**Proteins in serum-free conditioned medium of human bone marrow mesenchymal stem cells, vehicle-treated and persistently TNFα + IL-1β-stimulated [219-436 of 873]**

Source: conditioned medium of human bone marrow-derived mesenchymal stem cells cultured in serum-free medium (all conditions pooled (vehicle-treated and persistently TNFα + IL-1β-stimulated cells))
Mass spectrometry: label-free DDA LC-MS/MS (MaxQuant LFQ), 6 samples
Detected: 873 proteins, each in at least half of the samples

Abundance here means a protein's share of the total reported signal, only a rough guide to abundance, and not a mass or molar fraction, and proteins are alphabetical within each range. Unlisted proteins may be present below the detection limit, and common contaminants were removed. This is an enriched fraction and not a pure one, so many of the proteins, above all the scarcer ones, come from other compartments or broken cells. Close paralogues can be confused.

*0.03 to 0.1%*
Gene name	Accession	Protein name	Annotated in
ACLY	P53396	ATP-citrate synthase	cytoplasm and cytosol
ARPC1B	O15143	Actin-related protein 2/3 complex subunit 1B	cytoplasm and cytoskeleton
ARPC2	O15144	Actin-related protein 2/3 complex subunit 2	cytoplasm and cytoskeleton
ARPC4	P59998	Actin-related protein 2/3 complex subunit 4	cytoplasm and cytoskeleton
ATOX1	O00244	Copper transport protein ATOX1	
BASP1	P80723	Brain acid soluble protein 1	cell membrane and cell projection
CCL5	P13501	C-C motif chemokine 5	secreted
CDH13	P55290	Cadherin-13	cell membrane and cytoplasm
CFL2	Q9Y281	Cofilin-2	nucleus and cytoplasm
CLIC1	O00299	Chloride intracellular channel protein 1	nucleus and cytoplasm
COL7A1	Q02388	Collagen alpha-1(VII) chain	secreted and extracellular space
CRIM1	Q9NZV1	Cysteine-rich motor neuron 1 protein	secreted and cell membrane
CTSL	P07711	Procathepsin L	lysosome and apical cell membrane
CTTN	Q14247	Src substrate cortactin	cytoplasm and cytoskeleton
CXCL8	P10145	Interleukin-8	secreted
CYCS	P99999	Cytochrome c	mitochondrion
DAG1	Q14118	Dystroglycan 1	secreted and extracellular space
DBN1	Q16643	Drebrin	cytoplasm and cell projection
DKK3	Q9UBP4	Dickkopf-related protein 3	secreted
DPYSL2	Q16555	Dihydropyrimidinase-related protein 2	cytoplasm and cytosol
DYNC1H1	Q14204	Cytoplasmic dynein 1 heavy chain 1	cytoplasm and cytoskeleton
EDIL3	O43854	EGF-like repeat and discoidin I-like domain-containing protein 3	secreted
ELN	P15502	Elastin	secreted and extracellular space
ENPP2	Q13822	Autotaxin	secreted
EZR	P15311	Ezrin	apical cell membrane and cell projection
FERMT2	Q96AC1	Fermitin family homolog 2	cytoplasm and cell cortex
FHL1	Q13642	Four and a half LIM domains protein 1	cytoplasm and nucleus
FHL2	Q14192	Four and a half LIM domains protein 2	cytoplasm and nucleus
FST	P19883	Follistatin	secreted and nucleus
FSTL3	O95633	Follistatin-related protein 3	secreted and nucleus
GANAB	Q14697	Neutral alpha-glucosidase AB	endoplasmic reticulum and Golgi
GART	P22102	Trifunctional purine biosynthetic protein adenosine-3	
GDI1	P31150	Rab GDP dissociation inhibitor alpha	cytoplasm and Golgi
GLO1	Q04760	Lactoylglutathione lyase	
HNRNPA2B1	P22626	Heterogeneous nuclear ribonucleoproteins A2/B1	nucleus and nucleoplasm
HSP90AA1	P07900	Heat shock protein HSP 90-alpha	nucleus and cytoplasm
HSPA4	P34932	Heat shock 70 kDa protein 4	cytoplasm
ICAM1	P05362	Intercellular adhesion molecule 1	membrane
LASP1	Q14847	LIM and SH3 domain protein 1	cytoplasm and cell cortex
LDHB	P07195	L-lactate dehydrogenase B chain	cytoplasm and mitochondrion
LGALS3	P17931	Galectin-3	cytoplasm and nucleus
MARCKS	P29966	Myristoylated alanine-rich C-kinase substrate	cell membrane and cytoplasm
MDH1	P40925	Malate dehydrogenase, cytoplasmic	cytoplasm and cytosol
MDH2	P40926	Malate dehydrogenase, mitochondrial	mitochondrion
MRC2	Q9UBG0	C-type mannose receptor 2	membrane
MYL3/MYL1	P08590	Myosin light chain 3	
NID2	Q14112	Nidogen-2	secreted and extracellular space
NPC2	P61916	NPC intracellular cholesterol transporter 2	secreted and endoplasmic reticulum
PARK7	Q99497	Parkinson disease protein 7	cell membrane and cytoplasm
PDIA4	P13667	Protein disulfide-isomerase A4	endoplasmic reticulum and melanosome
PDIA6	Q15084	Protein disulfide-isomerase A6	endoplasmic reticulum and cell membrane
PDLIM1	O00151	PDZ and LIM domain protein 1	cytoplasm and cytoskeleton
PDLIM7	Q9NR12	PDZ and LIM domain protein 7	cytoplasm and cytoskeleton
PGD	P52209	6-phosphogluconate dehydrogenase, decarboxylating	cytoplasm
PGLS	O95336	6-phosphogluconolactonase	cytoplasm
PLAT	P00750	Tissue-type plasminogen activator	secreted and extracellular space
PLIN3	O60664	Perilipin-3	lipid droplet and endosome membrane
PRDX6	P30041	Peroxiredoxin-6	cytoplasm and lysosome
PRKCSH	P14314	Glucosidase 2 subunit beta	endoplasmic reticulum
PSMA6	P60900	Proteasome subunit alpha type-6	cytoplasm and nucleus
PSMA7	O14818	Proteasome subunit alpha type-7	cytoplasm and nucleus
RCN3	Q96D15	Reticulocalbin-3	endoplasmic reticulum
RNH1	P13489	Ribonuclease inhibitor	cytoplasm and nucleus
RPL10A	P62906	Large ribosomal subunit protein uL1	cytoplasm
RPLP1	P05386	Large ribosomal subunit protein P1	
RPS12	P25398	Small ribosomal subunit protein eS12	cytoplasm and nucleus
RRBP1	Q9P2E9	Ribosome-binding protein 1	endoplasmic reticulum
SEPTIN11	Q9NVA2	Septin-11	cytoplasm and cytoskeleton
SSC5D	A1L4H1	Soluble scavenger receptor cysteine-rich domain-containing protein SSC5D	secreted and cytoplasm
STAT1	P42224	Signal transducer and activator of transcription 1-alpha/beta	cytoplasm and nucleus
STC2	O76061	Stanniocalcin-2	secreted
SVEP1	Q4LDE5	Sushi, von Willebrand factor type A, EGF and pentraxin domain-containing protein 1	secreted and nucleus
TALDO1	P37837	Transaldolase	nucleus and cytoplasm
TFPI	P10646	Tissue factor pathway inhibitor	secreted and microsome membrane
TFPI2	P48307	Tissue factor pathway inhibitor 2	secreted
TPM3	P06753	Tropomyosin alpha-3 chain	cytoplasm and cytoskeleton
TUBB4B/TUBB4A	P68371	Tubulin beta-4B chain	cytoplasm and cytoskeleton
TXNDC17	Q9BRA2	Thioredoxin domain-containing protein 17	cytoplasm
UBA1	P22314	Ubiquitin-like modifier-activating enzyme 1	cytoplasm and mitochondrion
UCHL1	P09936	Ubiquitin carboxyl-terminal hydrolase isozyme L1	cytoplasm and endoplasmic reticulum
VASN	Q6EMK4	Vasorin	membrane and secreted
VAT1	Q99536	Synaptic vesicle membrane protein VAT-1 homolog	cytoplasm and mitochondrion
YWHAQ	P27348	14-3-3 protein theta	cytoplasm

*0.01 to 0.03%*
Symbol	Protein id	Description	Annotated in
AKR1A1	P14550	Aldo-keto reductase family 1 member A1	cytoplasm and cytosol
ALDOC	P09972	Fructose-bisphosphate aldolase C	
ANXA6	P08133	Annexin A6	cytoplasm and melanosome
AP2B1	P63010	AP-2 complex subunit beta	cell membrane and membrane
ARPC5	O15511	Actin-related protein 2/3 complex subunit 5	cytoplasm and cytoskeleton
ARSA	P15289	Arylsulfatase A	endoplasmic reticulum and lysosome
ATP6AP1	Q15904	V-type proton ATPase subunit S1	endoplasmic reticulum and cytoplasmic vesicle
AXL	P30530	Tyrosine-protein kinase receptor UFO	cell membrane
B4GALT1	P15291	Beta-1,4-galactosyltransferase 1	Golgi and cell membrane
CAPN2	P17655	Calpain-2 catalytic subunit	cytoplasm and cell membrane
CAPZA1	P52907	F-actin-capping protein subunit alpha-1	cytoplasm and cytoskeleton
CAPZA2	P47755	F-actin-capping protein subunit alpha-2	
CBR1	P16152	Carbonyl reductase [NADPH] 1	cytoplasm
CCL2	P13500	C-C motif chemokine 2	secreted
CCN1	O00622	CCN family member 1	secreted
CD109	Q6YHK3	CD109 antigen	cell membrane
CD59	P13987	CD59 glycoprotein	cell membrane and secreted
CDH11	P55287	Cadherin-11	cell membrane
CHI3L1	P36222	Chitinase-3-like protein 1	secreted and extracellular space
CLTA	P09496	Clathrin light chain A	cytoplasmic vesicle membrane and membrane
CLTB	P09497	Clathrin light chain B	cytoplasmic vesicle membrane and membrane
CLU	P10909	Clusterin	secreted and cytoplasm
CNN3	Q15417	Calponin-3	
COL11A1	P12107	Collagen alpha-1(XI) chain	secreted and extracellular space
COL14A1	Q05707	Collagen alpha-1(XIV) chain	secreted and extracellular space
COL16A1	Q07092	Collagen alpha-1(XVI) chain	secreted and extracellular space
CPA4	Q9UI42	Carboxypeptidase A4	secreted
CPQ	Q9Y646	Carboxypeptidase Q	endoplasmic reticulum and Golgi
CRIP2	P52943	Cysteine-rich protein 2	
CTHRC1	Q96CG8	Collagen triple helix repeat-containing protein 1	secreted and extracellular space
CTNNA1	P35221	Catenin alpha-1	cytoplasm and cytoskeleton
CTSA	P10619	Lysosomal protective protein	lysosome
CXCL1	P09341	Growth-regulated alpha protein	secreted
CXCL6	P80162	C-X-C motif chemokine 6	secreted
DCTN2	Q13561	Dynactin subunit 2	cytoplasm and cytoskeleton
DNAH8	Q96JB1	Dynein axonemal heavy chain 8	cytoplasm and cytoskeleton
DNASE2	O00115	Deoxyribonuclease-2-alpha	lysosome
DPP3	Q9NY33	Dipeptidyl peptidase 3	cytoplasm and cytosol
DPYSL3	Q14195	Dihydropyrimidinase-related protein 3	cytoplasm and cell projection
DYNC1I2	Q13409	Cytoplasmic dynein 1 intermediate chain 2	cytoplasm and cytoskeleton
EEF1D	P29692	Elongation factor 1-delta	nucleus
EEF1G	P26641	Elongation factor 1-gamma	
EHD2	Q9NZN4	EH domain-containing protein 2	cell membrane and membrane
EIF2S3/EIF2S3B	P41091	Eukaryotic translation initiation factor 2 subunit 3	cytoplasm and cytosol
EXT2	Q93063	Exostosin-2	Golgi and endoplasmic reticulum
FAP	Q12884	Prolyl endopeptidase FAP	cell surface and cell membrane
FBLN5	Q9UBX5	Fibulin-5	secreted and extracellular space
GALNT2	Q10471	Polypeptide N-acetylgalactosaminyltransferase 2	Golgi and secreted
GALNT5	Q7Z7M9	Polypeptide N-acetylgalactosaminyltransferase 5	Golgi
GARS1	P41250	Glycine--tRNA ligase	cytoplasm and cell projection
GLRX	P35754	Glutaredoxin-1	cytoplasm
GNS	P15586	N-acetylglucosamine-6-sulfatase	lysosome
GOLM1	Q8NBJ4	Golgi membrane protein 1	Golgi
GRN	P28799	Progranulin	secreted and lysosome
GSN	P06396	Gelsolin	cytoplasm and cytoskeleton
GSTO1	P78417	Glutathione S-transferase omega-1	cytoplasm and cytosol
HARS1	P12081	Histidine--tRNA ligase, cytoplasmic	cytoplasm
HEXA	P06865	Beta-hexosaminidase subunit alpha	lysosome
HEXB	P07686	Beta-hexosaminidase subunit beta	lysosome and cytoplasmic vesicle
HINT1	P49773	Adenosine 5'-monophosphoramidase HINT1	cytoplasm and nucleus
HSPA13	P48723	Heat shock 70 kDa protein 13	microsome and endoplasmic reticulum
IGF2	P01344	Insulin-like growth factor 2	secreted
IGFBP7	Q16270	Insulin-like growth factor-binding protein 7	secreted
IPO5	O00410	Importin-5	cytoplasm and nucleus
ISLR	O14498	Immunoglobulin superfamily containing leucine-rich repeat protein	secreted
ITGB1	P05556	Integrin beta-1	cell membrane and cell projection
LGMN	Q99538	Legumain	lysosome
LIMA1	Q9UHB6	LIM domain and actin-binding protein 1	cytoplasm and cell junction
LMAN2	Q12907	Vesicular integral-membrane protein VIP36	endoplasmic reticulum and Golgi
LOXL1	Q08397	Lysyl oxidase homolog 1	secreted and extracellular space
LTA4H	P09960	Leukotriene A-4 hydrolase	cytoplasm
MANBA	O00462	Beta-mannosidase	lysosome
MAP4	P27816	Microtubule-associated protein 4	cytoplasm and cytoskeleton
MAPRE1	Q15691	Microtubule-associated protein RP/EB family member 1	cytoplasm and cytoskeleton
MCAM	P43121	Cell surface glycoprotein MUC18	membrane
MEF2D	Q14814	Myocyte-specific enhancer factor 2D	nucleus
MEGF6	O75095	Multiple epidermal growth factor-like domains protein 6	secreted
MFAP2	P55001	Microfibrillar-associated protein 2	secreted and extracellular space
MMP12	P39900	Macrophage metalloelastase	secreted and extracellular space
MOCS1	Q9NZB8	Molybdenum cofactor biosynthesis protein 1	
MTPN	P58546	Myotrophin	cytoplasm and nucleus
MXRA8	Q9BRK3	Matrix remodeling-associated protein 8	cell membrane and cell junction
MYH14	Q7Z406	Myosin-14	
NAMPT	P43490	Nicotinamide phosphoribosyltransferase	nucleus and cytoplasm
NIBAN2	Q96TA1	Protein Niban 2	cytoplasm and cytosol
NME2/NME2P1	P22392	Nucleoside diphosphate kinase B	cytoplasm and cell projection
NRP1	O14786	Neuropilin-1	secreted and mitochondrion
NT5E	P21589	5'-nucleotidase	cell membrane
NTM	Q9P121	Neurotrimin	cell membrane
PAFAH1B1	P43034	Platelet-activating factor acetylhydrolase IB subunit beta	cytoplasm and cytoskeleton
PEPD	P12955	Xaa-Pro dipeptidase	
PLOD3	O60568	Multifunctional procollagen lysine hydroxylase and glycosyltransferase LH3	rough endoplasmic reticulum and endoplasmic reticulum
PNP	P00491	Purine nucleoside phosphorylase	cytoplasm
PPA1	Q15181	Inorganic pyrophosphatase	cytoplasm
PRDX3	P30048	Thioredoxin-dependent peroxide reductase, mitochondrial	mitochondrion and cytoplasm
PRSS23	O95084	Serine protease 23	secreted
PSMA1	P25786	Proteasome subunit alpha type-1	cytoplasm and nucleus
PSMA4	P25789	Proteasome subunit alpha type-4	cytoplasm and nucleus
PSMA5	P28066	Proteasome subunit alpha type-5	cytoplasm and nucleus
PSME1	Q06323	Proteasome activator complex subunit 1	
PSME2	Q9UL46	Proteasome activator complex subunit 2	
PTGDS	P41222	Prostaglandin-H2 D-isomerase	rough endoplasmic reticulum and nucleus
PTPRK	Q15262	Receptor-type tyrosine-protein phosphatase kappa	cell junction and adherens junction
RAD23B	P54727	UV excision repair protein RAD23 homolog B	nucleus and cytoplasm
RGMB	Q6NW40	Repulsive guidance molecule B	cell membrane and membrane raft
RPL5	P46777	Large ribosomal subunit protein uL18	cytoplasm and nucleus
S100A13	Q99584	Protein S100-A13	cytoplasm and secreted
SCUBE3	Q8IX30	Signal peptide, CUB and EGF-like domain-containing protein 3	secreted and cell surface
SDC4	P31431	Syndecan-4	membrane and secreted
SEMA3C	Q99985	Semaphorin-3C	secreted
SERPINB6	P35237	Serpin B6	cytoplasm
SH3BGRL	O75368	Adapter SH3BGRL	cytoplasm and cytosol
SMOC1	Q9H4F8	SPARC-related modular calcium-binding protein 1	secreted and extracellular space
SOD2	P04179	Superoxide dismutase [Mn], mitochondrial	mitochondrion
SRPX2	O60687	Sushi repeat-containing protein SRPX2	secreted and cytoplasm
STC1	P52823	Stanniocalcin-1	secreted
STIP1	P31948	Stress-induced-phosphoprotein 1	cytoplasm and nucleus
STX12	Q86Y82	Syntaxin-12	endosome membrane and Golgi
STX7	O15400	Syntaxin-7	early endosome membrane
TCP1	P17987	T-complex protein 1 subunit alpha	cytoplasm and cytosol
TGFB1	P01137	Transforming growth factor beta-1 proprotein	secreted and extracellular space
THBS3	P49746	Thrombospondin-3	
TPD52L2	O43399	Tumor protein D54	
TPM2	P07951	Tropomyosin beta chain	cytoplasm and cytoskeleton
TPP1	O14773	Tripeptidyl-peptidase 1	lysosome and melanosome
TPT1	P13693	Translationally-controlled tumor protein	cytoplasm
TWF2	Q6IBS0	Twinfilin-2	cytoplasm and cytoskeleton
TXNDC5	Q8NBS9	Thioredoxin domain-containing protein 5	endoplasmic reticulum
TXNL1	O43396	Thioredoxin-like protein 1	cytoplasm and nucleus
UBE2V1	Q13404	Ubiquitin-conjugating enzyme E2 variant 1	nucleus
VASP	P50552	Vasodilator-stimulated phosphoprotein	cytoplasm and cytoskeleton
VCAM1	P19320	Vascular cell adhesion protein 1	cell membrane and secreted
VEGFC	P49767	Vascular endothelial growth factor C	secreted
YBX1	P67809	Y-box-binding protein 1	cytoplasm and nucleus
YWHAH	Q04917	14-3-3 protein eta	